gdhB, NAD-specific glutamate dehydrogenase in Pseudomonas aeruginosa [Q9HZE0]

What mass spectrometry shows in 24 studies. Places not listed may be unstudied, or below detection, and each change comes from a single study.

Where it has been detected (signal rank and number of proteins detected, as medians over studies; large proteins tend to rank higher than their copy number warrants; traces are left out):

- cultured cells — rank 100 of 2700 (17 studies, middle half 42 to 200)
- cultured cells (Pseudomonas aeruginosa with Pseudomonas phage WCHPA-P1) — rank 150 of 3400 (1 study)
- cultured cells (Pseudomonas aeruginosa with Pseudomonas phage phiKZ) — rank 180 of 3000 (2 studies, 91 to 270)
- pellicle biofilm — rank 240 of 1800 (1 study)
- intracellular in epithelial cells (Pseudomonas aeruginosa with Homo sapiens) — rank 380 of 4200 (1 study)

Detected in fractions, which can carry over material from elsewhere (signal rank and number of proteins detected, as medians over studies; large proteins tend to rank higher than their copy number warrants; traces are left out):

- cultured cells, cell surface — rank 13 of 930 (1 study)
- cultured cells, membranes — rank 240 of 3600 (1 study)
- cultured cells, extracellular vesicles — rank 190 of 1500 (2 studies, 130 to 260)
- cultured cells, soluble fraction — rank 610 of 2200 (1 study)

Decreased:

- Pseudomonas aeruginosa cultured in LB medium to early stationary phase; oxaborole-resistant mutant 10 vs wild type: 1.7× (n=4)
- Pseudomonas aeruginosa cultured in LB medium to early stationary phase; oxaborole-resistant mutant 11 vs wild type: 1.6× (n=4)
- Pseudomonas aeruginosa UCBPP-PA14 cells in MOPS minimal medium; nutrient-replete growth vs 48 h nitrogen starvation: 7.4× (n=4)